== PCBD1 (Pterin-4-alpha-carbinolamine dehydratase), Homo sapiens (entries 1 to 251 of 755) ==

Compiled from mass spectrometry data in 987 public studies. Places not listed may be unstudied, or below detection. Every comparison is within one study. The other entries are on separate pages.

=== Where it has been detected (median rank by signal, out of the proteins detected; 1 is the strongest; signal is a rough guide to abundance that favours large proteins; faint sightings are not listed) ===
- jejunal enteroids | rank 230 of 6700 (1 study)
- HCT-15 cells | rank 220 of 5900 (2 studies, 170 to 260)
- VL-17A cells | rank 220 of 6100 (1 study)
- OVSAHO cells | rank 230 of 5000 (1 study)
- stem cell-derived islets | rank 240 of 4700 (1 study)
- IGROV1 cells | rank 260 of 5200 (1 study)
- exocrine pancreas | rank 290 of 5800 (2 studies, 220 to 360)
- colon cancer cells | rank 320 of 6100 (1 study)
- semen | rank 200 of 1800 (1 study)
- MDA-MB-415 cells | rank 320 of 4000 (1 study)
- SW620 cells | rank 440 of 6500 (5 studies, 280 to 2200)
- rectal cancer | rank 360 of 4000 (1 study)
- DU145 cells | rank 450 of 6200 (2 studies, 270 to 620)
- LS174T cells | rank 460 of 6000 (1 study)
- pheochromocytoma cells | rank 360 of 3600 (1 study)
- LNCaP AI cells | rank 510 of 6700 (1 study)
- QBI-293 cells | rank 520 of 7000 (1 study)
- patient-derived tumoroids | rank 530 of 6600 (1 study)
- 22Rv1 cells | rank 480 of 5100 (9 studies, middle half 350 to 1300)
- A549-ACE2 cells (Homo sapiens with Severe acute respiratory syndrome-related coronavirus) | rank 520 of 5700 (1 study)
- lens | rank 200 of 880 (2 studies, 100 to 310)
- colorectal cancer organoids | rank 470 of 4600 (4 studies, 330 to 3100)
- transplanted colon organoids | rank 480 of 4700 (1 study)
- PC-3 cells | rank 580 of 6600 (8 studies, middle half 460 to 730)
- AGS cells | rank 530 of 5300 (3 studies, 370 to 1300)
- HEK293A cells | rank 490 of 4400 (1 study)
- teratoma | rank 440 of 3400 (1 study)
- seminal plasma | rank 210 of 780 (1 study)
- KM12SM cells | rank 620 of 6700 (1 study)
- interventricular septum | rank 560 of 5400 (1 study)
- vertebra bone marrow | rank 560 of 5400 (1 study)
- CaOV3 cells | rank 560 of 5000 (1 study)
- lung adenocarcinoma cells | rank 590 of 5600 (3 studies, 430 to 1500)
- colon goblet cells | rank 650 of 6800 (1 study)
- endothelial colony forming cells | rank 730 of 8300 (1 study)
- NCI-H2030 cells | rank 630 of 5600 (2 studies, 540 to 710)
- uterine fluid | rank 430 of 2400 (1 study)
- MFM223 and MDA-MB-231 cells | rank 730 of 6900 (1 study)
- choroid plexus organoids | rank 710 of 6300 (1 study)
- hepatocytes | rank 540 of 3500 (7 studies, 73 to 940)
- subcutaneous adipose tissue | rank 640 of 4800 (2 studies, 530 to 740)
- SK-OV-3 cells | rank 540 of 3400 (6 studies, 430 to 1900)
- A2780 cells | rank 720 of 6100 (4 studies, 500 to 1500)
- liver metastasis | rank 780 of 7000 (1 study)
- mobilized peripheral blood CD34+ cells | rank 860 of 8300 (1 study)
- jejunal enterocytes | rank 740 of 6200 (1 study)
- hepatic progenitor cells | rank 550 of 3400 (1 study)
- BE(2)-C cells | rank 810 of 7400 (1 study)
- HD-MB03 cells | rank 630 of 4300 (2 studies, 610 to 650)
- anterior lens capsule | rank 720 of 5500 (1 study)
- Caco-2 cells | rank 660 of 4500 (7 studies, 130 to 1900)
- SK-BR-3 cells | rank 660 of 4500 (2 studies, 240 to 1100)
- RMG-1 cells | rank 500 of 2500 (1 study)
- skull bone marrow | rank 660 of 4300 (1 study)
- Capan-2 cells | rank 710 of 4900 (1 study)
- intestinal organoid monolayers (Homo sapiens with microbial community) | rank 810 of 6300 (1 study)
- HEK293 Flp-In cells | rank 950 of 8400 (1 study)
- liver | rank 710 of 4700 (21 studies, middle half 380 to 1100)
- SW480 cells | rank 900 of 7400 (6 studies, 440 to 1700)
- jejunal mucosa | rank 860 of 6400 (1 study)
- neural retina | rank 300 of 810 (1 study)
- metastatic pancreatic ductal adenocarcinoma tumor | rank 890 of 7000 (1 study)
- LS1034 cells | rank 950 of 7900 (1 study)
- myocardium | rank 570 of 2800 (1 study)
- hESC-derived organoids | rank 920 of 7200 (1 study)
- colon submucosa/wall | rank 600 of 3000 (1 study)
- SKOV3-IP1 cells | rank 870 of 6300 (1 study)
- H441 cells | rank 980 of 7700 (2 studies, 890 to 1100)
- BT-474 cells | rank 870 of 6100 (3 studies, 360 to 1800)
- A549 cells (Homo sapiens with Influenza A virus) | rank 940 of 7100 (4 studies, 300 to 3500)
- lung airway cells | rank 440 of 1500 (1 study)
- liver spheroids | rank 870 of 5900 (1 study)
- A549 cells (Homo sapiens with Severe acute respiratory syndrome coronavirus 2) | rank 680 of 3600 (3 studies, 380 to 1300)
- kidney cortex | rank 770 of 4600 (2 studies, 760 to 780)
- KM12C cells | rank 940 of 6800 (1 study)
- A549 cells | rank 910 of 6200 (27 studies, middle half 540 to 1200)
- HT-29 cells | rank 990 of 7500 (5 studies, 740 to 2700)
- hepatocyte spheroids | rank 650 of 3200 (3 studies, 540 to 1500)
- VCaP cells | rank 920 of 6300 (2 studies, 540 to 1300)
- iPSC-derived cardiomyocytes | rank 920 of 6200 (5 studies, 780 to 4300)
- TT cells | rank 1100 of 8100 (1 study)
- stratum corneum | rank 700 of 3500 (1 study)
- KURAMOCHI cells | rank 850 of 5100 (1 study)
- pancreas | rank 710 of 3600 (6 studies, 64 to 830)
- primary hepatocytes | rank 850 of 4900 (3 studies, 330 to 1100)
- JHOC-5 cells | rank 1000 of 6900 (2 studies, 660 to 1300)
- OE33 cells | rank 900 of 5500 (1 study)
- bile | rank 550 of 2000 (2 studies, 450 to 650)
- ES-2 cells | rank 860 of 4800 (1 study)
- LNCaP cells | rank 960 of 6000 (7 studies, 270 to 2200)
- Calu-3 cells | rank 1100 of 7400 (2 studies, 260 to 1900)
- heart | rank 700 of 3100 (4 studies, 580 to 1100)
- Calu-3 cells (Homo sapiens with Severe acute respiratory syndrome coronavirus 2) | rank 1100 of 7400 (4 studies, 260 to 3000)
- COR-L24 cells | rank 1200 of 8500 (1 study)
- RKO cells | rank 980 of 5900 (7 studies, 660 to 2800)
- cardiac organoids | rank 920 of 5200 (2 studies, 650 to 1200)
- kidney endothelial cells | rank 1200 of 8500 (1 study)
- 3D intestinal model | rank 420 of 1100 (1 study)
- hepatocyte-like cells | rank 740 of 3300 (1 study)
- left atrium | rank 940 of 5300 (1 study)
- A431 cells | rank 860 of 4400 (3 studies, 350 to 1300)
- brain endothelial cells | rank 1200 of 8500 (1 study)
- sweat | rank 400 of 920 (2 studies, 380 to 410)
- H1299 cells | rank 1100 of 7300 (3 studies, 810 to 2000)
- kidney | rank 710 of 3000 (7 studies, 240 to 1600)
- C3A cells | rank 770 of 3400 (1 study)
- double-positive cells | rank 1000 of 5800 (1 study)
- leukemic stem/progenitor cells | rank 1200 of 7800 (1 study)
- tear fluid | rank 730 of 3000 (5 studies, 650 to 1500)
- HEK293T cells (Homo sapiens with Severe acute respiratory syndrome coronavirus 2) | rank 960 of 5200 (1 study)
- Flp-In 293 cells | rank 1200 of 7700 (1 study)
- HCC1937 cells | rank 850 of 4100 (1 study)
- 3D intestinal model (Homo sapiens with Entamoeba histolytica) | rank 470 of 1200 (1 study)
- dermal interstitial fluid | rank 400 of 900 (1 study)
- EBC-1 cells | rank 960 of 5000 (2 studies, 780 to 1100)
- LS180 cells | rank 1400 of 11000 (1 study)
- NIH:OVCAR-3 cells | rank 970 of 4900 (1 study)
- pelvis bone marrow | rank 1000 of 5500 (1 study)
- CHLA-266 cells | rank 730 of 2700 (1 study)
- skull | rank 910 of 4200 (2 studies, 580 to 1200)
- meninges | rank 780 of 3100 (1 study)
- colon organoids | rank 820 of 3300 (3 studies, 490 to 1500)
- left ventricle myocardium | rank 740 of 2700 (2 studies, 640 to 840)
- MCF-7 cells | rank 1100 of 6100 (20 studies, middle half 690 to 2200)
- neural progenitor cells | rank 1200 of 6500 (4 studies, 370 to 4500)
- Caco-2 cells (Homo sapiens with Severe acute respiratory syndrome coronavirus 2) | rank 1000 of 5100 (4 studies, 610 to 1100)
- A549-ACE2 cells (Homo sapiens with Severe acute respiratory syndrome coronavirus 2) | rank 1100 of 5700 (3 studies, 500 to 2300)
- lung endothelial cells | rank 1300 of 8500 (1 study)
- vitreous humor | rank 330 of 540 (1 study)
- HepG2 cells | rank 1100 of 6200 (19 studies, middle half 600 to 1400)
- enteroids | rank 1200 of 6300 (1 study)
- A549-ACE2 cells | rank 1100 of 5700 (3 studies, 550 to 2400)
- cardiac endothelial cells | rank 1300 of 8400 (1 study)
- neurons | rank 1100 of 5800 (1 study)
- microglia | rank 1300 of 7200 (1 study)
- PANC-1 and stellate cell co-culture | rank 690 of 2200 (1 study)
- HK-2 cells | rank 1000 of 4600 (2 studies, 680 to 1300)
- right ventricle myocardium | rank 770 of 2600 (1 study)
- left ventricle | rank 1100 of 5000 (5 studies, 570 to 2900)
- DLD-1 cells | rank 1000 of 4600 (7 studies, 500 to 3100)
- Huh7 xenograft tumor (Homo sapiens with Mus musculus) | rank 1000 of 4400 (1 study)
- HK-2 cells (Homo sapiens with Severe acute respiratory syndrome coronavirus 2) | rank 990 of 4300 (1 study)
- lung tumor | rank 1100 of 5700 (4 studies, 500 to 2700)
- MDA-MB-436 cells | rank 610 of 1600 (1 study)
- brainstem | rank 960 of 4000 (1 study)
- skin | rank 1000 of 4700 (5 studies, 550 to 2100)
- ovarian tumor | rank 1300 of 7300 (3 studies, 1200 to 2100)
- intestinal epithelial cell monolayers | rank 1100 of 5500 (1 study)
- blood outgrowth endothelial cells | rank 1400 of 8300 (1 study)
- RPTEC/TERT1 cells | rank 980 of 4000 (1 study)
- liver endothelial cells | rank 1400 of 8400 (1 study)
- type 1 skeletal muscle fibers | rank 680 of 1900 (1 study)
- H1944 cells | rank 810 of 2700 (1 study)
- NCI-H660 cells | rank 1500 of 9500 (1 study)
- MKN cells | rank 750 of 2200 (1 study)
- femoral artery | rank 960 of 3600 (1 study)
- coronary artery endothelial cells | rank 1100 of 4800 (2 studies, 780 to 1400)
- OE19 cells | rank 910 of 3200 (1 study)
- OVCAR-8 cells | rank 1300 of 6000 (3 studies, 1200 to 4300)
- glomerulus | rank 880 of 2900 (2 studies, 690 to 1100)
- kidney organoids | rank 1000 of 3800 (2 studies, 820 to 1200)
- stem cell-derived cardiomyocyte aggregates | rank 1000 of 4000 (1 study)
- skeletal muscle | rank 770 of 2200 (15 studies, middle half 570 to 1100)
- Panc-1 cells | rank 1300 of 6200 (6 studies, 620 to 3000)
- RCC4 cells | rank 1300 of 6300 (1 study)
- Huh1 cells | rank 1300 of 5900 (2 studies, 310 to 2200)
- blood | rank 520 of 950 (1 study)
- type 2 skeletal muscle fibers | rank 740 of 1900 (1 study)
- vertebra | rank 1300 of 5700 (1 study)
- T-REx-293 cells | rank 1400 of 7100 (2 studies, 1300 to 1600)
- cholangiocytes | rank 1500 of 7500 (1 study)
- gastric cancer cell lines | rank 1500 of 7500 (1 study)
- right atrium | rank 1200 of 5200 (2 studies, 1100 to 1400)
- bronchoalveolar lavage fluid | rank 980 of 3200 (2 studies, 440 to 1500)
- Huh7 cells (Homo sapiens with MERS coronavirus) | rank 1400 of 6900 (1 study)
- nasal epithelium ALI culture | rank 1100 of 4300 (1 study)
- gingival fibroblasts (Homo sapiens with Human alphaherpesvirus 1) | rank 1300 of 5200 (1 study)
- ovarian carcinoma | rank 1200 of 4400 (1 study)
- thyroid | rank 760 of 1900 (1 study)
- cultured adipocytes | rank 1400 of 6000 (1 study)
- pancreatic islets | rank 1200 of 4700 (3 studies, 370 to 1300)
- medulloblastoma tumor | rank 1600 of 8300 (1 study)
- nasal epithelium ALI culture (Homo sapiens with Severe acute respiratory syndrome coronavirus 2) | rank 1200 of 4300 (1 study)
- aortic endothelial cells | rank 1400 of 6100 (2 studies, 1200 to 1500)
- BLM cells | rank 1600 of 7700 (1 study)
- MKL-1 cells (Homo sapiens with Merkel cell polyomavirus) | rank 1100 of 3900 (1 study)
- Huh7 cells | rank 1500 of 7300 (10 studies, middle half 590 to 2100)
- prostate | rank 910 of 2500 (3 studies, 550 to 1600)
- 293T cells (Homo sapiens with Severe acute respiratory syndrome coronavirus 2) | rank 1600 of 7600 (1 study)
- pelvis | rank 1300 of 5400 (1 study)
- 293T cells | rank 1600 of 7600 (1 study)
- induced neurons | rank 1600 of 7600 (3 studies, 1400 to 3700)
- ovary | rank 1100 of 3600 (2 studies, 870 to 1300)
- OVCAR-3 cells | rank 1600 of 7300 (3 studies, 720 to 4900)
- brain | rank 1300 of 4700 (5 studies, 750 to 2700)
- low-grade serous ovarian carcinoma cell lines | rank 1400 of 5500 (1 study)
- LM3 cells | rank 1300 of 5300 (1 study)
- melanoma tumor | rank 960 of 2700 (1 study)
- intrahepatic cholangiocarcinoma cell lines | rank 960 of 2700 (1 study)
- HEK293 cells | rank 1400 of 6000 (36 studies, middle half 920 to 2100)
- colorectal tumor | rank 1100 of 3600 (4 studies, 640 to 2200)
- urinary bladder | rank 1300 of 4600 (1 study)
- melanoma | rank 1600 of 7300 (3 studies, 1100 to 1800)
- skin organoid epidermis | rank 1600 of 7100 (1 study)
- lung | rank 1400 of 5300 (6 studies, 720 to 5800)
- Huh7 cells (Homo sapiens with Severe acute respiratory syndrome coronavirus 2) | rank 1400 of 5900 (2 studies, 1100 to 1800)
- spinal cord | rank 540 of 820 (1 study)
- HCT116 cells | rank 1400 of 5600 (30 studies, middle half 920 to 2100)
- intestine | rank 930 of 2400 (2 studies, 800 to 1100)
- HaCaT cells | rank 1800 of 8400 (3 studies, 1800 to 2700)
- 143B cells | rank 1300 of 4500 (1 study)
- colon | rank 1300 of 4400 (7 studies, 880 to 1800)
- HMEC-1 cells | rank 1100 of 3300 (1 study)
- A1847 cells | rank 1300 of 4400 (1 study)
- tubulointerstitium | rank 700 of 1300 (1 study)
- amygdala | rank 810 of 1700 (1 study)
- frontal cortex | rank 1200 of 3900 (4 studies, 680 to 2100)
- right atrial appendage | rank 1200 of 3900 (1 study)
- UMRC-2 cells | rank 970 of 2400 (1 study)
- iPSC-derived macrophages | rank 1400 of 5300 (3 studies, 880 to 2400)
- MIA PaCa-2 cells | rank 1400 of 5200 (11 studies, middle half 910 to 2700)
- OV81.2 cells | rank 1700 of 7200 (1 study)
- OPM-2 cells | rank 1800 of 8100 (1 study)
- H460 cells | rank 1400 of 4800 (2 studies, 1300 to 1400)
- pancreatic neuroendocrine neoplasm | rank 1700 of 7000 (1 study)
- breast tumor | rank 1200 of 3700 (8 studies, middle half 910 to 1400)
- BT40 cells | rank 1400 of 4600 (1 study)
- H4 neuroglioma cells | rank 1200 of 3500 (1 study)
- pancreatic duct-like organoids | rank 1300 of 4200 (1 study)
- HPAF-II cells | rank 1400 of 4900 (1 study)
- HepaRG cells | rank 930 of 2000 (2 studies, 440 to 1400)
- SK-N-BE(2) cells | rank 1700 of 6600 (2 studies, 870 to 2500)
- cerebral organoids | rank 1700 of 7200 (4 studies, 580 to 2500)
- colorectal adenoma | rank 1500 of 5200 (2 studies, 440 to 2500)
- U2OS cells | rank 1500 of 5000 (15 studies, middle half 980 to 1800)
- granulosa cells | rank 1400 of 4600 (2 studies, 310 to 2500)
- monocyte-derived macrophages | rank 1400 of 4300 (7 studies, 770 to 2500)
- bone marrow plasma cells | rank 1300 of 3900 (1 study)
- pancreatic stroma | rank 1500 of 5300 (1 study)
- SW1710 cells | rank 1100 of 2500 (1 study)
- pancreatic tumor epithelium | rank 1200 of 3200 (1 study)
- HEK293T cells | rank 1600 of 5600 (35 studies, middle half 1100 to 2400)
- heart left ventricle | rank 1400 of 4300 (4 studies, 980 to 1900)
- meningioma | rank 990 of 2100 (1 study)
- small airway | rank 1100 of 2600 (1 study)
- AsPC-1 cells | rank 1600 of 5300 (2 studies, 520 to 2600)
- EGI-1 cells | rank 1600 of 5800 (1 study)
- infrarenal aorta | rank 1000 of 2300 (1 study)
- prostate cancer organoids | rank 1800 of 7100 (1 study)
- kidney tubules | rank 1500 of 5000 (1 study)
- substantia nigra | rank 1500 of 4800 (3 studies, 500 to 1700)